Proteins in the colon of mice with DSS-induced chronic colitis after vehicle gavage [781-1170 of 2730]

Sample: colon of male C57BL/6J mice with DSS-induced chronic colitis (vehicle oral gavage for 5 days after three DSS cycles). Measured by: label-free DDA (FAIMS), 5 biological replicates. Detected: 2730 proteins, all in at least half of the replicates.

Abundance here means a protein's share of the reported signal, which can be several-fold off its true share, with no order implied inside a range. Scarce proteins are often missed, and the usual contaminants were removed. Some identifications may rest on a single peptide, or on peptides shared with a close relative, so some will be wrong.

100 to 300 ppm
{"gene name": "Abcc3", "name": "ATP-binding cassette sub-family C member 3"}
{"gene name": "Acad8", "name": "Isobutyryl-CoA dehydrogenase, mitochondrial"}
{"gene name": "Acot11", "name": "Acyl-coenzyme A thioesterase 11"}
{"gene name": "Acox1", "name": "Peroxisomal acyl-coenzyme A oxidase 1"}
{"gene name": "Acss2", "name": "Acetyl-coenzyme A synthetase, cytoplasmic"}
{"gene name": "Add1", "name": "Alpha-adducin"}
{"gene name": "Adsl", "name": "Adenylosuccinate lyase"}
{"gene name": "Adss2", "name": "Adenylosuccinate synthetase isozyme 2"}
{"gene name": "Ahsa1", "name": "Activator of 90 kDa heat shock protein ATPase homolog 1"}
{"gene name": "Ak1", "name": "Adenylate kinase isoenzyme 1"}
{"gene name": "Ak3", "name": "GTP:AMP phosphotransferase AK3, mitochondrial"}
{"gene name": "Aldh1l1", "name": "Cytosolic 10-formyltetrahydrofolate dehydrogenase"}
{"gene name": "Aldob", "name": "Fructose-bisphosphate aldolase B"}
{"gene name": "Ankfy1", "name": "Rabankyrin-5"}
{"gene name": "Anpep", "name": "Aminopeptidase N"}
{"gene name": "Ap1g1", "name": "AP-1 complex subunit gamma-1"}
{"gene name": "Ap2m1", "name": "AP-2 complex subunit mu"}
{"gene name": "Apeh", "name": "Acylamino-acid-releasing enzyme"}
{"gene name": "Apoa4", "name": "Apolipoprotein A-IV"}
{"gene name": "Arpin", "name": "Arpin"}
{"gene name": "Atl3", "name": "Atlastin-3"}
{"gene name": "Atox1", "name": "Copper transport protein ATOX1"}
{"gene name": "Atp2b2", "name": "Plasma membrane calcium-transporting ATPase 2"}
{"gene name": "Atp5f1e", "name": "ATP synthase F(1) complex subunit epsilon, mitochondrial"}
{"gene name": "Atp6v1b2", "name": "V-type proton ATPase subunit B, brain isoform"}
{"gene name": "Atp6v1e1", "name": "V-type proton ATPase subunit E 1"}
{"gene name": "B3galt5", "name": "Beta-1,3-galactosyltransferase 5"}
{"gene name": "Bcap31", "name": "B-cell receptor-associated protein 31"}
{"gene name": "Blmh", "name": "Bleomycin hydrolase"}
{"gene name": "Bsg", "name": "Basigin"}
{"gene name": "Cab39", "name": "Calcium-binding protein 39"}
{"gene name": "Cacybp", "name": "Calcyclin-binding protein"}
{"gene name": "Caprin1", "name": "Caprin-1"}
{"gene name": "Capza1", "name": "F-actin-capping protein subunit alpha-1"}
{"gene name": "Carhsp1", "name": "Calcium-regulated heat stable protein 1"}
{"gene name": "Cavin3", "name": "Caveolae-associated protein 3"}
{"gene name": "Ces1c", "name": "Carboxylesterase 1C"}
{"gene name": "Ces1f", "name": "Carboxylesterase 1F"}
{"gene name": "Chmp4b", "name": "Charged multivesicular body protein 4b"}
{"gene name": "Clint1", "name": "Clathrin interactor 1"}
{"gene name": "Cmas", "name": "N-acylneuraminate cytidylyltransferase"}
{"gene name": "Cnpy2", "name": "Protein canopy homolog 2"}
{"gene name": "Col12a1", "name": "Collagen alpha-1(XII) chain"}
{"gene name": "Comt", "name": "Catechol O-methyltransferase"}
{"gene name": "Cope", "name": "Coatomer subunit epsilon"}
{"gene name": "Copg2", "name": "Coatomer subunit gamma-2"}
{"gene name": "Cops5", "name": "COP9 signalosome complex subunit 5"}
{"gene name": "Copz1", "name": "Coatomer subunit zeta-1"}
{"gene name": "Coq6", "name": "Ubiquinone biosynthesis monooxygenase COQ6, mitochondrial"}
{"gene name": "Cox7a2", "name": "Cytochrome c oxidase subunit 7A2, mitochondrial"}
{"gene name": "Cox7c", "name": "Cytochrome c oxidase subunit 7C, mitochondrial"}
{"gene name": "Crk", "name": "Adapter molecule crk"}
{"gene name": "Cryl1", "name": "Lambda-crystallin homolog"}
{"gene name": "Csde1", "name": "Cold shock domain-containing protein E1"}
{"gene name": "Ctbp1", "name": "C-terminal-binding protein 1"}
{"gene name": "Cyb5b", "name": "Cytochrome b5 type B"}
{"gene name": "Cyc1", "name": "Cytochrome c1, heme protein, mitochondrial"}
{"gene name": "Cyp2s1", "name": "Cytochrome P450 2S1"}
{"gene name": "Dad1", "name": "Dolichyl-diphosphooligosaccharide--protein glycosyltransferase subunit DAD1"}
{"gene name": "Dctn1", "name": "Dynactin subunit 1"}
{"gene name": "Ddah1", "name": "N(G),N(G)-dimethylarginine dimethylaminohydrolase 1"}
{"gene name": "Ddah2", "name": "Putative hydrolase DDAH2"}
{"gene name": "Ddx17", "name": "Probable ATP-dependent RNA helicase DDX17"}
{"gene name": "Ddx3x", "name": "ATP-dependent RNA helicase DDX3X"}
{"gene name": "Dnaja1", "name": "DnaJ homolog subfamily A member 1"}
{"gene name": "Dnaja2", "name": "DnaJ homolog subfamily A member 2"}
{"gene name": "Dpep1", "name": "Dipeptidase 1"}
{"gene name": "Dpm3", "name": "Dolichol-phosphate mannosyltransferase subunit 3"}
{"gene name": "Dync1i2", "name": "Cytoplasmic dynein 1 intermediate chain 2"}
{"gene name": "Eif2s1", "name": "Eukaryotic translation initiation factor 2 subunit 1"}
{"gene name": "Eif2s3x", "name": "Eukaryotic translation initiation factor 2 subunit 3, X-linked"}
{"gene name": "Eif3f", "name": "Eukaryotic translation initiation factor 3 subunit F"}
{"gene name": "Eif4e", "name": "Eukaryotic translation initiation factor 4E"}
{"gene name": "Eml1", "name": "Echinoderm microtubule-associated protein-like 1"}
{"gene name": "Entpd5", "name": "Ectonucleoside triphosphate diphosphohydrolase 5"}
{"gene name": "Epb41l2", "name": "Band 4.1-like protein 2"}
{"gene name": "Epcam", "name": "Epithelial cell adhesion molecule"}
{"gene name": "Eps15l1", "name": "Epidermal growth factor receptor substrate 15-like 1"}
{"gene name": "Erh", "name": "Enhancer of rudimentary homolog"}
{"gene name": "Erlin2", "name": "Erlin-2"}
{"gene name": "Erp44", "name": "Endoplasmic reticulum resident protein 44"}
{"gene name": "Esyt2", "name": "Extended synaptotagmin-2"}
{"gene name": "Etf1", "name": "Eukaryotic peptide chain release factor subunit 1"}
{"gene name": "FAM120A", "name": "Constitutive coactivator of PPAR-gamma-like protein 1"}
{"gene name": "Farsa", "name": "Phenylalanine--tRNA ligase alpha subunit"}
{"gene name": "Fbln1", "name": "Fibulin-1"}
{"gene name": "Fgg", "name": "Fibrinogen gamma chain"}
{"gene name": "Fkbp1a", "name": "Peptidyl-prolyl cis-trans isomerase FKBP1A"}
{"gene name": "Fkbp2", "name": "Peptidyl-prolyl cis-trans isomerase FKBP2"}
{"gene name": "Fkbp3", "name": "Peptidyl-prolyl cis-trans isomerase FKBP3"}
{"gene name": "Fkbp5", "name": "Peptidyl-prolyl cis-trans isomerase FKBP5"}
{"gene name": "Fubp1", "name": "Far upstream element-binding protein 1"}
{"gene name": "Galk1", "name": "Galactokinase"}
{"gene name": "Gart", "name": "Trifunctional purine biosynthetic protein adenosine-3"}
{"gene name": "Gbp2", "name": "Guanylate-binding protein 2"}
{"gene name": "Gda", "name": "Guanine deaminase"}
{"gene name": "Gfap", "name": "Glial fibrillary acidic protein"}
{"gene name": "Gfus", "name": "GDP-L-fucose synthase"}
{"gene name": "Gmps", "name": "GMP synthase [glutamine-hydrolyzing]"}
{"gene name": "Gnb2", "name": "Guanine nucleotide-binding protein G(I)/G(S)/G(T) subunit beta-2"}
{"gene name": "Gorasp2", "name": "Golgi reassembly-stacking protein 2"}
{"gene name": "Gpd1", "name": "Glycerol-3-phosphate dehydrogenase [NAD(+)], cytoplasmic"}
{"gene name": "Gpd2", "name": "Glycerol-3-phosphate dehydrogenase, mitochondrial"}
{"gene name": "Gpx1", "name": "Glutathione peroxidase 1"}
{"gene name": "Gsdmd", "name": "Gasdermin-D"}
{"gene name": "Gsta3", "name": "Glutathione S-transferase A3"}
{"gene name": "Gstk1", "name": "Glutathione S-transferase kappa 1"}
{"gene name": "Gstt1", "name": "Glutathione S-transferase theta-1"}
{"gene name": "Gstt3", "name": "Glutathione S-transferase theta-3"}
{"gene name": "H1-4", "name": "Histone H1.4"}
{"gene name": "Hexb", "name": "Beta-hexosaminidase subunit beta"}
{"gene name": "Hint1", "name": "Adenosine 5'-monophosphoramidase HINT1"}
{"gene name": "Hk2", "name": "Hexokinase-2"}
{"gene name": "Hmgcs1", "name": "Hydroxymethylglutaryl-CoA synthase, cytoplasmic"}
{"gene name": "Hnrnpa0", "name": "Heterogeneous nuclear ribonucleoprotein A0"}
{"gene name": "Hnrnpd", "name": "Heterogeneous nuclear ribonucleoprotein D0"}
{"gene name": "Hpcal1", "name": "Hippocalcin-like protein 1"}
{"gene name": "Hsd17b12", "name": "Very-long-chain 3-oxoacyl-CoA reductase"}
{"gene name": "Hsd3b3", "name": "3 beta-hydroxysteroid dehydrogenase/Delta 5-->4-isomerase type 3"}
{"gene name": "Hspa4l", "name": "Heat shock 70 kDa protein 4L"}
{"gene name": "Hsph1", "name": "Heat shock protein 105 kDa"}
{"gene name": "Iars2", "name": "Isoleucine--tRNA ligase, mitochondrial"}
{"gene name": "Ide", "name": "Insulin-degrading enzyme"}
{"gene name": "Idh3g", "name": "Isocitrate dehydrogenase [NAD] subunit gamma 1, mitochondrial"}
{"gene name": "Ifih1", "name": "Interferon-induced helicase C domain-containing protein 1"}
{"gene name": "Ifit3", "name": "Interferon-induced protein with tetratricopeptide repeats 3"}
{"gene name": "Ighg2b", "name": "Immunoglobulin heavy constant gamma 2B"}
{"gene name": "Immt", "name": "MICOS complex subunit Mic60"}
{"gene name": "Ipo4", "name": "Importin-4"}
{"gene name": "Ipo5", "name": "Importin-5"}
{"gene name": "Itga2", "name": "Integrin alpha-2"}
{"gene name": "Itga6", "name": "Integrin alpha-6"}
{"gene name": "Ivd", "name": "Isovaleryl-CoA dehydrogenase, mitochondrial"}
{"gene name": "Ivns1abp", "name": "Influenza virus NS1A-binding protein homolog"}
{"gene name": "Jchain", "name": "Immunoglobulin J chain"}
{"gene name": "Klk1", "name": "Kallikrein-1"}
{"gene name": "Kras", "name": "GTPase KRas"}
{"gene name": "Ldhb", "name": "L-lactate dehydrogenase B chain"}
{"gene name": "Lgals3bp", "name": "Galectin-3-binding protein"}
{"gene name": "Lgals9", "name": "Galectin-9"}
{"gene name": "Lims1", "name": "LIM and senescent cell antigen-like-containing domain protein 1"}
{"gene name": "Lmod1", "name": "Leiomodin-1"}
{"gene name": "M6pr", "name": "Cation-dependent mannose-6-phosphate receptor"}
{"gene name": "Marcks", "name": "Myristoylated alanine-rich C-kinase substrate"}
{"gene name": "Mccc1", "name": "Methylcrotonoyl-CoA carboxylase subunit alpha, mitochondrial"}
{"gene name": "Me1", "name": "NADP-dependent malic enzyme"}
{"gene name": "Mlkl", "name": "Mixed lineage kinase domain-like protein"}
{"gene name": "Mta2", "name": "Metastasis-associated protein MTA2"}
{"gene name": "Mtap", "name": "S-methyl-5'-thioadenosine phosphorylase"}
{"gene name": "Mtarc2", "name": "Mitochondrial amidoxime reducing component 2"}
{"gene name": "Mtpn", "name": "Myotrophin"}
{"gene name": "Muc13", "name": "Mucin-13"}
{"gene name": "Mug1", "name": "Murinoglobulin-1"}
{"gene name": "Myadm", "name": "Myeloid-associated differentiation marker"}
{"gene name": "Mydgf", "name": "Myeloid-derived growth factor"}
{"gene name": "Mzb1", "name": "Marginal zone B- and B1-cell-specific protein"}
{"gene name": "Nap1l4", "name": "Nucleosome assembly protein 1-like 4"}
{"gene name": "Nasp", "name": "Nuclear autoantigenic sperm protein"}
{"gene name": "Ndrg1", "name": "Protein NDRG1"}
{"gene name": "Ndufa2", "name": "NADH dehydrogenase [ubiquinone] 1 alpha subcomplex subunit 2"}
{"gene name": "Ndufa6", "name": "NADH dehydrogenase [ubiquinone] 1 alpha subcomplex subunit 6"}
{"gene name": "Ndufs3", "name": "NADH dehydrogenase [ubiquinone] iron-sulfur protein 3, mitochondrial"}
{"gene name": "Nedd4", "name": "E3 ubiquitin-protein ligase NEDD4"}
{"gene name": "Nherf1", "name": "Na(+)/H(+) exchange regulatory cofactor NHE-RF1"}
{"gene name": "Nid1", "name": "Nidogen-1"}
{"gene name": "Nmes1", "name": "Normal mucosa of esophagus-specific gene 1 protein"}
{"gene name": "Oas1a", "name": "2'-5'-oligoadenylate synthase 1A"}
{"gene name": "Oasl2", "name": "2'-5'-oligoadenylate synthase-like protein 2"}
{"gene name": "Ogn", "name": "Mimecan"}
{"gene name": "Opa1", "name": "Dynamin-like GTPase OPA1, mitochondrial"}
{"gene name": "Otc", "name": "Ornithine transcarbamylase, mitochondrial"}
{"gene name": "P01680", "name": "Ig kappa chain V-IV region S107B"}
{"gene name": "Pafah1b3", "name": "Platelet-activating factor acetylhydrolase IB subunit alpha1"}
{"gene name": "Paics", "name": "Bifunctional phosphoribosylaminoimidazole carboxylase/phosphoribosylaminoimidazole succinocarboxamide synthetase"}
{"gene name": "Pak2", "name": "Serine/threonine-protein kinase PAK 2"}
{"gene name": "Pals2", "name": "Protein PALS2"}
{"gene name": "Papss1", "name": "Bifunctional 3'-phosphoadenosine 5'-phosphosulfate synthase 1"}
{"gene name": "Parp9", "name": "Protein mono-ADP-ribosyltransferase PARP9"}
{"gene name": "Pcbd2", "name": "Pterin-4-alpha-carbinolamine dehydratase 2"}
{"gene name": "Pcbp2", "name": "Poly(rC)-binding protein 2"}
{"gene name": "Pdlim4", "name": "PDZ and LIM domain protein 4"}
{"gene name": "Pdxk", "name": "Pyridoxal kinase"}
{"gene name": "Pgm3", "name": "Phosphoacetylglucosamine mutase"}
{"gene name": "Pgp", "name": "Glycerol-3-phosphate phosphatase"}
{"gene name": "Pgrmc1", "name": "Membrane-associated progesterone receptor component 1"}
{"gene name": "Picalm", "name": "Phosphatidylinositol-binding clathrin assembly protein"}
{"gene name": "Plin4", "name": "Perilipin-4"}
{"gene name": "Ppa2", "name": "Inorganic pyrophosphatase 2, mitochondrial"}
{"gene name": "Ppid", "name": "Peptidyl-prolyl cis-trans isomerase D"}
{"gene name": "Ppp1r12c", "name": "Protein phosphatase 1 regulatory subunit 12C"}
{"gene name": "Ppp3ca", "name": "Protein phosphatase 3 catalytic subunit alpha"}
{"gene name": "Ppp6c", "name": "Serine/threonine-protein phosphatase 6 catalytic subunit"}
{"gene name": "Prdx4", "name": "Peroxiredoxin-4"}
{"gene name": "Prkar2a", "name": "cAMP-dependent protein kinase type II-alpha regulatory subunit"}
{"gene name": "Prmt1", "name": "Protein arginine N-methyltransferase 1"}
{"gene name": "Prpf19", "name": "Pre-mRNA-processing factor 19"}
{"gene name": "Prps1", "name": "Ribose-phosphate pyrophosphokinase 1"}
{"gene name": "Psma2", "name": "Proteasome subunit alpha type-2"}
{"gene name": "Psmb10", "name": "Proteasome subunit beta type-10"}
{"gene name": "Psmb7", "name": "Proteasome subunit beta type-7"}
{"gene name": "Psmb8", "name": "Proteasome subunit beta type-8"}
{"gene name": "Psmc3", "name": "26S proteasome regulatory subunit 6A"}
{"gene name": "Psmc4", "name": "26S proteasome regulatory subunit 6B"}
{"gene name": "Psmd1", "name": "26S proteasome non-ATPase regulatory subunit 1"}
{"gene name": "Psmd12", "name": "26S proteasome non-ATPase regulatory subunit 12"}
{"gene name": "Psmd7", "name": "26S proteasome non-ATPase regulatory subunit 7"}
{"gene name": "Ptgr3", "name": "Prostaglandin reductase-3"}
{"gene name": "Pura", "name": "Transcriptional activator protein Pur-alpha"}
{"gene name": "Pxn", "name": "Paxillin"}
{"gene name": "Qdpr", "name": "Dihydropteridine reductase"}
{"gene name": "Rab3d", "name": "Ras-related protein Rab-3D"}
{"gene name": "Rab8b", "name": "Ras-related protein Rab-8B"}
{"gene name": "Ralb", "name": "Ras-related protein Ral-B"}
{"gene name": "Raly", "name": "RNA-binding protein Raly"}
{"gene name": "Ranbp1", "name": "Ran-specific GTPase-activating protein"}
{"gene name": "Rangap1", "name": "Ran GTPase-activating protein 1"}
{"gene name": "Rbmxl1", "name": "RNA binding motif protein, X-linked-like-1"}
{"gene name": "Ripk3", "name": "Receptor-interacting serine/threonine-protein kinase 3"}
{"gene name": "Rock2", "name": "Rho-associated protein kinase 2"}
{"gene name": "Rpl13a", "name": "Large ribosomal subunit protein uL13"}
{"gene name": "Rpl14", "name": "Large ribosomal subunit protein eL14"}
{"gene name": "Rpl29", "name": "Large ribosomal subunit protein eL29"}
{"gene name": "Rpl9", "name": "Large ribosomal subunit protein uL6"}
{"gene name": "Rps10", "name": "Small ribosomal subunit protein eS10"}
{"gene name": "Rps23", "name": "Small ribosomal subunit protein uS12"}
{"gene name": "Rps27", "name": "Small ribosomal subunit protein eS27"}
{"gene name": "Rps27l", "name": "Small ribosomal subunit protein eS27-like"}
{"gene name": "Rps5", "name": "Small ribosomal subunit protein uS7"}
{"gene name": "Sar1b", "name": "Small COPII coat GTPase SAR1B"}
{"gene name": "Scg2", "name": "Secretogranin-2"}
{"gene name": "Sco1", "name": "Protein SCO1 homolog, mitochondrial"}
{"gene name": "Septin11", "name": "Septin-11"}
{"gene name": "Septin2", "name": "Septin-2"}
{"gene name": "Septin7", "name": "Septin-7"}
{"gene name": "Serpini2", "name": "Serpin I2"}
{"gene name": "Sf3b1", "name": "Splicing factor 3B subunit 1"}
{"gene name": "Sf3b3", "name": "Splicing factor 3B subunit 3"}
{"gene name": "Sgta", "name": "Small glutamine-rich tetratricopeptide repeat-containing protein alpha"}
{"gene name": "Sh3bgrl", "name": "Adapter Sh3bgrl"}
{"gene name": "Sh3bgrl3", "name": "SH3 domain-binding glutamic acid-rich-like protein 3"}
{"gene name": "Slc16a1", "name": "Monocarboxylate transporter 1"}
{"gene name": "Slc25a18", "name": "Mitochondrial glutamate carrier 2"}
{"gene name": "Slc25a24", "name": "Mitochondrial adenyl nucleotide antiporter SLC25A24"}
{"gene name": "Slc51b", "name": "Organic solute transporter subunit beta"}
{"gene name": "Sncg", "name": "Gamma-synuclein"}
{"gene name": "Snx1", "name": "Sorting nexin-1"}
{"gene name": "Snx5", "name": "Sorting nexin-5"}
{"gene name": "Snx6", "name": "Sorting nexin-6"}
{"gene name": "Sorbs2", "name": "Sorbin and SH3 domain-containing protein 2"}
{"gene name": "Ssr4", "name": "Translocon-associated protein subunit delta"}
{"gene name": "St6galnac6", "name": "Alpha-N-acetylgalactosaminide alpha-2,6-sialyltransferase 6"}
{"gene name": "Strap", "name": "Serine-threonine kinase receptor-associated protein"}
{"gene name": "Sult1a1", "name": "Sulfotransferase 1A1"}
{"gene name": "Sumo2", "name": "Small ubiquitin-related modifier 2"}
{"gene name": "Surf4", "name": "Surfeit locus protein 4"}
{"gene name": "Synm", "name": "Synemin"}
{"gene name": "Sypl1", "name": "Synaptophysin-like protein 1"}
{"gene name": "Tardbp", "name": "TAR DNA-binding protein 43"}
{"gene name": "Tbca", "name": "Tubulin-specific chaperone A"}
{"gene name": "Tes", "name": "Testin"}
{"gene name": "Tfrc", "name": "Transferrin receptor protein 1"}
{"gene name": "Thy1", "name": "Thy-1 membrane glycoprotein"}
{"gene name": "Tm9sf3", "name": "Transmembrane 9 superfamily member 3"}
{"gene name": "Tmpo", "name": "Lamina-associated polypeptide 2, isoforms beta/delta/epsilon/gamma"}
{"gene name": "Tnks1bp1", "name": "182 kDa tankyrase-1-binding protein"}
{"gene name": "Tnpo1", "name": "Transportin-1"}
{"gene name": "Tpd52", "name": "Tumor protein D52"}
{"gene name": "Tpp2", "name": "Tripeptidyl-peptidase 2"}
{"gene name": "Ttc38", "name": "Tetratricopeptide repeat protein 38"}
{"gene name": "Ttr", "name": "Transthyretin"}
{"gene name": "Txndc17", "name": "Thioredoxin domain-containing protein 17"}
{"gene name": "U2surp", "name": "U2 snRNP-associated SURP motif-containing protein"}
{"gene name": "Ube2d3", "name": "Ubiquitin-conjugating enzyme E2 D3"}
{"gene name": "Ube2i", "name": "SUMO-conjugating enzyme UBC9"}
{"gene name": "Ube2m", "name": "NEDD8-conjugating enzyme Ubc12"}
{"gene name": "Ubr4", "name": "E3 ubiquitin-protein ligase UBR4"}
{"gene name": "Uqcr10", "name": "Cytochrome b-c1 complex subunit 9"}
{"gene name": "Uqcrb", "name": "Cytochrome b-c1 complex subunit 7"}
{"gene name": "Uqcrfs1", "name": "Cytochrome b-c1 complex subunit Rieske, mitochondrial"}
{"gene name": "Usp9x", "name": "Ubiquitin carboxyl-terminal hydrolase 9X"}
{"gene name": "Vapa", "name": "Vesicle-associated membrane protein-associated protein A"}
{"gene name": "Vapb", "name": "Vesicle-associated membrane protein-associated protein B"}
{"gene name": "Wasf2", "name": "Actin-binding protein WASF2"}
{"gene name": "Wasl", "name": "Actin nucleation-promoting factor WASL"}
{"gene name": "Xpnpep1", "name": "Xaa-Pro aminopeptidase 1"}
{"gene name": "Xpo1", "name": "Exportin-1"}
{"gene name": "Yes1", "name": "Tyrosine-protein kinase Yes"}

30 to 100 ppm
{"gene": "Aarsd1", "protein": "Alanyl-tRNA editing protein Aarsd1"}
{"gene": "Acot7", "protein": "Cytosolic acyl coenzyme A thioester hydrolase"}
{"gene": "Acy1", "protein": "Aminoacylase-1"}
{"gene": "Alad", "protein": "Delta-aminolevulinic acid dehydratase"}
{"gene": "Aldoc", "protein": "Fructose-bisphosphate aldolase C"}
{"gene": "Alg5", "protein": "Dolichyl-phosphate beta-glucosyltransferase"}
{"gene": "Aqp1", "protein": "Aquaporin-1"}
{"gene": "Arf5", "protein": "ADP-ribosylation factor 5"}
{"gene": "Atp13a1", "protein": "Endoplasmic reticulum transmembrane helix translocase"}
{"gene": "Atp6v1c1", "protein": "V-type proton ATPase subunit C 1"}
{"gene": "Cbs", "protein": "Cystathionine beta-synthase"}
{"gene": "Cd2ap", "protein": "CD2-associated protein"}
{"gene": "Chgb", "protein": "Secretogranin-1"}
{"gene": "Cisd3", "protein": "CDGSH iron-sulfur domain-containing protein 3, mitochondrial"}
{"gene": "Cnnm4", "protein": "Metal transporter CNNM4"}
{"gene": "Col6a1", "protein": "Collagen alpha-1(VI) chain"}
{"gene": "Cp", "protein": "Ceruloplasmin"}
{"gene": "Cpne3", "protein": "Copine-3"}
{"gene": "Cyrib", "protein": "CYFIP-related Rac1 interactor B"}
{"gene": "Dbnl", "protein": "Drebrin-like protein"}
{"gene": "Dhrs7", "protein": "Dehydrogenase/reductase SDR family member 7"}
{"gene": "Dnajc3", "protein": "DnaJ homolog subfamily C member 3"}
{"gene": "Eif1ax", "protein": "Eukaryotic translation initiation factor 1A, X-chromosomal"}
{"gene": "Eif3g", "protein": "Eukaryotic translation initiation factor 3 subunit G"}
{"gene": "Eif3h", "protein": "Eukaryotic translation initiation factor 3 subunit H"}
{"gene": "Eif4a2", "protein": "Eukaryotic initiation factor 4A-II"}
{"gene": "Eif4a3", "protein": "Eukaryotic initiation factor 4A-III"}
{"gene": "F13a1", "protein": "Coagulation factor XIII A chain"}
{"gene": "Fam234a", "protein": "Protein FAM234A"}
{"gene": "Fga", "protein": "Fibrinogen alpha chain"}
{"gene": "Flot1", "protein": "Flotillin-1"}
{"gene": "Fscn1", "protein": "Fascin"}
{"gene": "Fus", "protein": "RNA-binding protein FUS"}
{"gene": "Gc", "protein": "Vitamin D-binding protein"}
{"gene": "Golph3l", "protein": "Golgi phosphoprotein 3-like"}
{"gene": "Grpel1", "protein": "GrpE protein homolog 1, mitochondrial"}
{"gene": "Gspt1", "protein": "Eukaryotic peptide chain release factor GTP-binding subunit ERF3A"}
{"gene": "Gstm5", "protein": "Glutathione S-transferase Mu 5"}
{"gene": "H1-2", "protein": "Histone H1.2"}
{"gene": "Hdgf", "protein": "Hepatoma-derived growth factor"}
{"gene": "Hdhd3", "protein": "Haloacid dehalogenase-like hydrolase domain-containing protein 3"}
{"gene": "Hnrnpab", "protein": "Heterogeneous nuclear ribonucleoprotein A/B"}
{"gene": "Hnrnpll", "protein": "Heterogeneous nuclear ribonucleoprotein L-like"}
{"gene": "Hsd17b2", "protein": "Estradiol 17-beta-dehydrogenase 2"}
{"gene": "Hspa2", "protein": "Heat shock-related 70 kDa protein 2"}
{"gene": "Ighg1", "protein": "Ig gamma-1 chain C region, membrane-bound form"}
{"gene": "Igkv6-17", "protein": "Immunoglobulin kappa chain variable 6-17"}
{"gene": "Irgm1", "protein": "Immunity-related GTPase family M protein 1"}
{"gene": "Isoc1", "protein": "Isochorismatase domain-containing protein 1"}
{"gene": "Lactb2", "protein": "Endoribonuclease LACTB2"}
{"gene": "Lamb2", "protein": "Laminin subunit beta-2"}
{"gene": "Lrba", "protein": "Lipopolysaccharide-responsive and beige-like anchor protein"}
{"gene": "Manf", "protein": "Mesencephalic astrocyte-derived neurotrophic factor"}
{"gene": "Mcm6", "protein": "DNA replication licensing factor MCM6"}
{"gene": "Mrps30", "protein": "Large ribosomal subunit protein mL65"}
{"gene": "Mybbp1a", "protein": "Myb-binding protein 1A"}
{"gene": "Myof", "protein": "Myoferlin"}
{"gene": "Naga", "protein": "Alpha-N-acetylgalactosaminidase"}
{"gene": "Ndufa8", "protein": "NADH dehydrogenase [ubiquinone] 1 alpha subcomplex subunit 8"}
{"gene": "Ndufa9", "protein": "NADH dehydrogenase [ubiquinone] 1 alpha subcomplex subunit 9, mitochondrial"}
{"gene": "Nono", "protein": "Non-POU domain-containing octamer-binding protein"}
{"gene": "Nutf2", "protein": "Nuclear transport factor 2"}
{"gene": "Pcmt1", "protein": "Protein-L-isoaspartate(D-aspartate) O-methyltransferase"}
{"gene": "Pepd", "protein": "Xaa-Pro dipeptidase"}
{"gene": "Pfas", "protein": "Phosphoribosylformylglycinamidine synthase"}
{"gene": "Plp2", "protein": "Proteolipid protein 2"}
{"gene": "Ppp1cb", "protein": "Serine/threonine-protein phosphatase PP1-beta catalytic subunit"}
{"gene": "Ppp1r12b", "protein": "Protein phosphatase 1 regulatory subunit 12B"}
{"gene": "Ppp1r1b", "protein": "Protein phosphatase 1 regulatory subunit 1B"}
{"gene": "Ppp1r2", "protein": "Protein phosphatase inhibitor 2"}
{"gene": "Prkar1a", "protein": "cAMP-dependent protein kinase type I-alpha regulatory subunit"}
{"gene": "Psmb9", "protein": "Proteasome subunit beta type-9"}
{"gene": "Psmc6", "protein": "26S proteasome regulatory subunit 10B"}
{"gene": "Ptgs1", "protein": "Prostaglandin G/H synthase 1"}
{"gene": "Ptpa", "protein": "Serine/threonine-protein phosphatase 2A activator"}
{"gene": "Ptpn11", "protein": "Tyrosine-protein phosphatase non-receptor type 11"}
{"gene": "Purb", "protein": "Transcriptional regulator protein Pur-beta"}
{"gene": "Rab25", "protein": "Ras-related protein Rab-25"}
{"gene": "Rexo2", "protein": "Oligoribonuclease, mitochondrial"}
{"gene": "Rpl38", "protein": "Large ribosomal subunit protein eL38"}
{"gene": "Rps28", "protein": "Small ribosomal subunit protein eS28"}
{"gene": "Rps6ka3", "protein": "Ribosomal protein S6 kinase alpha-3"}
{"gene": "Sec22b", "protein": "Vesicle-trafficking protein SEC22b"}
{"gene": "Sf3a1", "protein": "Splicing factor 3A subunit 1"}
{"gene": "Slc25a11", "protein": "Mitochondrial 2-oxoglutarate/malate carrier protein"}
{"gene": "Sntb2", "protein": "Beta-2-syntrophin"}
{"gene": "Stat3", "protein": "Signal transducer and activator of transcription 3"}
{"gene": "Stmn1", "protein": "Stathmin"}
{"gene": "Sumo1", "protein": "Small ubiquitin-related modifier 1"}
{"gene": "Tap2", "protein": "Antigen peptide transporter 2"}
{"gene": "Tgfbi", "protein": "Transforming growth factor-beta-induced protein ig-h3"}
{"gene": "Tgm2", "protein": "Protein-glutamine gamma-glutamyltransferase 2"}
{"gene": "Thop1", "protein": "Thimet oligopeptidase"}
{"gene": "Tmx3", "protein": "Protein disulfide-isomerase TMX3"}
{"gene": "Tnc", "protein": "Tenascin"}
{"gene": "Tpd52l2", "protein": "Tumor protein D54"}
{"gene": "Uchl1", "protein": "Ubiquitin carboxyl-terminal hydrolase isozyme L1"}
{"gene": "Ugt1a6", "protein": "UDP-glucuronosyltransferase 1A6"}
{"gene": "Usp14", "protein": "Ubiquitin carboxyl-terminal hydrolase 14"}
{"gene": "Vps4b", "protein": "Vacuolar protein sorting-associated protein 4B"}
{"gene": "Xdh", "protein": "Xanthine dehydrogenase/oxidase"}
{"gene": "Xrn2", "protein": "5'-3' exoribonuclease 2"}
{"gene": "Ykt6", "protein": "Synaptobrevin homolog YKT6"}